== XELAEV_18016554mg, Uncharacterized protein, Xenopus laevis [A0A1L8HBN8] ==

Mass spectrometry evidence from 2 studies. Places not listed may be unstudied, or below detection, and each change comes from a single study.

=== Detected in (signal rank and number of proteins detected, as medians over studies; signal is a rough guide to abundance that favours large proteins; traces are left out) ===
oocytes  #84 of 5100 (1 study)
D11 blastomere  #100 of 430 (1 study)

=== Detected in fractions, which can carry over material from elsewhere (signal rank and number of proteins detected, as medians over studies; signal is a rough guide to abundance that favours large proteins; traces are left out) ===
D11 blastomere, aspirated subcellular portion  #150 of 1200 (1 study)